Title: STK36 – Serine/threonine-protein kinase 36, Homo sapiens [Q9NRP7]

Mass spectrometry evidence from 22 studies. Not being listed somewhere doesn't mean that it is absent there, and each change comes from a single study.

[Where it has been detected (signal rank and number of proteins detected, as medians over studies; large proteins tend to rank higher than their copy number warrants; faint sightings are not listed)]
  BeWo b30 cells; #220 of 4000 (1 study)
  melanoma; #1000 of 7300 (1 study)
  blastocyst; #3300 of 5800 (1 study)
  testis; #3800 of 5700 (1 study)
  sperm; #4100 of 6300 (2 studies, 2700 to 5500)
  HCT116 cells; #5400 of 8300 (1 study)
  D283 Med cells; #6000 of 9600 (1 study)
  KCNR cells; #5700 of 8700 (1 study)
  Mast97 cells; #5900 of 8700 (1 study)
  MAST109 cells; #6000 of 8700 (1 study)

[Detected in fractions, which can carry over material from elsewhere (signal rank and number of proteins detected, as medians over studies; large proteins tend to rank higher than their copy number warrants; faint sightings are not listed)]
  rhabdomyosarcoma cells, membranes; #320 of 3300 (1 study)
  myoblasts, membranes; #390 of 3000 (1 study)
  MRC-5 cells, membranes; #790 of 2800 (1 study)

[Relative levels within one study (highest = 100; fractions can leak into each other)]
  LCC2 cells 100, MCF7 cells 84, SK-BR-3 cells 76, HCC1187 cells 75, down to BT-549 cells 51
  HCC1419 cells 100, MCF7 cells 86, T47D cells 86, CAL-51 cells 86, down to SUM149PT cells 37

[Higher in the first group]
  human JMSU1 bladder cancer cells | erdafitinib-resistant vs parental | 2.8x (n=3)
  human SH-SY5Y neuroblastoma cells | differentiated vs undifferentiated, wild type | quantified only in Diff WT (n=3)

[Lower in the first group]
  human HEK cells with inducible His-tagged SPG7 | doxycycline-induced SPG7 E409Q vs uninduced (DMSO) | 1.8x (n=5)
  H9 human embryonic stem cells differentiating into induced neurons by NGN2 induction | day 1 vs day 0 of neuronal differentiation | 1.4x (n=2)
  H9 human embryonic stem cells differentiating into induced neurons by NGN2 induction | day 2 vs day 0 of neuronal differentiation | 2.2x (n=2)
  H9 human embryonic stem cells differentiating into induced neurons by NGN2 induction | day 4 vs day 0 of neuronal differentiation | 1.6x (n=2)
  H9 human embryonic stem cells differentiating into induced neurons by NGN2 induction | day 6 vs day 0 of neuronal differentiation | 1.9x (n=2); this study has 3 more such comparisons
  human KOLF2.1J iPSCs differentiated into neurons in culture | day 3 of neuronal differentiation vs undifferentiated iPSCs | 3x (n=5)
  chromatin-enriched fraction of human H9 naive pluripotent stem cells | DNMT3L knockout vs wild type | 3.9x (n=3)

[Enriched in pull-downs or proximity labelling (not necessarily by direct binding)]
  XO44 probe pull-downs from human HEK293T cells | XO44 probe pull-down vs no-probe control | 3.3x (n=2)
  XO44 kinase-probe pull-downs from human HEK293T cells | XO44 probe vs no probe | quantified only in probe only (n=2)
  XO44 probe pull-downs from human MV4-11 cells | 1 µM XO44 probe vs no probe (DMSO only) | quantified only in Probe only (n=2)

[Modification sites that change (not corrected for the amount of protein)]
  K307 acetylation (Q9NRP7): human HAP1 cells | MS-275 (3 µM, 24 h) vs untreated | 1.4x lower (n=3)
  S360 phosphorylation (Q9NRP7): human HaCaT cells | 10% serum (10 min) vs untreated | 16x lower (n=4)
  T384 phosphorylation (Q9NRP7): human D425 medulloblastoma cells | Prostetin (250 nM, 1 h) vs DMSO, both stimulated with bFGF | 1.5x lower (n=3)